**ARPC3 (Actin-related protein 2/3 complex subunit 3), Macaca mulatta**

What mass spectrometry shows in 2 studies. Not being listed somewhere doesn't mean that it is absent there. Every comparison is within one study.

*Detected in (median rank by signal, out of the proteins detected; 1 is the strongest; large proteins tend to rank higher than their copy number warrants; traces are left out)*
- spleen [rank 150 of 6400 (1 study)]
- thymus [rank 420 of 6800 (1 study)]
- stomach [rank 410 of 6600 (1 study)]
- hippocampus [rank 420 of 5800 (1 study)]
- aortic arch [rank 400 of 4800 (1 study)]
- frontal pole [rank 450 of 6000 (1 study)]
- supramarginal gyrus [rank 510 of 6200 (1 study)]
- cecum [rank 530 of 6500 (1 study)]
- superior temporal gyrus [rank 540 of 6000 (1 study)]
- femoral vein [rank 430 of 3300 (1 study)]
- uterus [rank 540 of 4800 (1 study)]
- duodenum [rank 610 of 5900 (1 study)]
- fallopian tube [rank 640 of 6400 (1 study)]
- lung [rank 640 of 6200 (1 study)]
- pituitary gland [rank 710 of 7200 (1 study)]
- hypothalamus [rank 660 of 6100 (1 study)]
- facial skin [rank 510 of 3400 (1 study)]
- femoral artery [rank 520 of 3500 (1 study)]
- adrenal gland [rank 790 of 7100 (1 study)]
- ileocecum [rank 740 of 5300 (1 study)]
- pancreas [rank 740 of 5300 (1 study)]
- thyroid gland [rank 760 of 5000 (1 study)]
- liver [rank 790 of 4900 (1 study)]
- entorhinal cortex [rank 430 of 1300 (1 study)]
- skin of back [rank 900 of 5300 (1 study)]
- carotid artery [rank 860 of 4500 (1 study)]
- kidney [rank 1000 of 5900 (1 study)]
- heart [rank 760 of 3300 (1 study)]
- primary visual cortex [rank 470 of 1200 (1 study)]
- dorsolateral prefrontal cortex [rank 530 of 1100 (1 study)]
- ovary [rank 1500 of 4400 (1 study)]